Small molecules in human blood plasma from euploid donors, negative-ion metabolomics

Plasma was collected from children and adults without trisomy 21, of both sexes and aged from infancy to late adulthood. They served as controls in a study of Down syndrome. Metabolites were extracted with cold methanol, acetonitrile and water and profiled by untargeted liquid chromatography–mass spectrometry in negative ion mode, which favours acidic molecules such as fatty acids and organic acids.

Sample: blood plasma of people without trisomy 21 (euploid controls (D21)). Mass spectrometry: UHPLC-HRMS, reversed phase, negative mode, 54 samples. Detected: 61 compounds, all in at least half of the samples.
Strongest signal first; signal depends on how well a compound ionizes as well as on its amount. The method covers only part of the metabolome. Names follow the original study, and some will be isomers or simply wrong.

metabolite	detected in
Palmitic acid	54/54
FA 18:1	54/54
Linoleic acid	54/54
Stearic acid	54/54
Octanoic acid	54/54
Lactic acid	54/54
Uric acid	54/54
Glucose	54/54
FA 16:1	54/54
Citric acid	54/54
Myristic acid	54/54
Phosphate	54/54
alpha-Linolenic acid	54/54
Decanoic acid	54/54
Lauric acid	54/54
Arachidonic acid	54/54
Pyruvic acid	54/54
FA 9:0	54/54
FA 14:1	54/54
Indole-3-acetaldehyde	54/54
Dihomo-gamma-linolenic acid	54/54
2-Methyleneglutaric acid	54/54
3-Sulfocatechol	54/54
Glycochenodeoxycholic acid	54/54
Docosapentaenoic acid	54/54
Rhamnose	54/54
Adrenic acid	54/54
Malic acid	54/54
Dehydroascorbic acid	54/54
2-Hydroxyglutaric acid	54/54
Ribose	54/54
2-Oxoglutaric acid	54/54
Catechin	54/54
Succinic acid	54/54
trans-4-Hydroxyproline	54/54
Undecanoic acid	54/54
Mannitol	54/54
10-Hydroxydecanoic acid	54/54
Hexanoic acid	54/54
Heptanoic acid	54/54
Arabitol	54/54
2-Oxoglutaramic acid	54/54
Glycocholic acid	54/54
Taurodeoxycholic acid	54/54
Glucono-1,5-lactone	54/54
gamma-Glutamylglutamine	54/54
13-HODE	54/54
Pyrophosphate	54/54
Phosphoethanolamine	54/54
Ursodeoxycholic acid	54/54
Dodecanedioic acid	54/54
gamma-Glutamylalanine	54/54
Valeric acid	54/54
4-Acetamidobutanoic acid	54/54
Indolepyruvic acid	54/54
Allantoin	54/54
Vanillic acid	51/54
N-Acetylneuraminic acid	54/54
Biliverdin	54/54
Taurocholic acid	54/54
N-Acetylleucyl-leucine	54/54

Free fatty acids head the list: palmitic, oleic-type 18:1, linoleic and stearic acid. Octanoic acid, lactate, urate, glucose and citrate follow, which fits plasma. Bile acid conjugates such as glycochenodeoxycholic acid are detected at lower levels.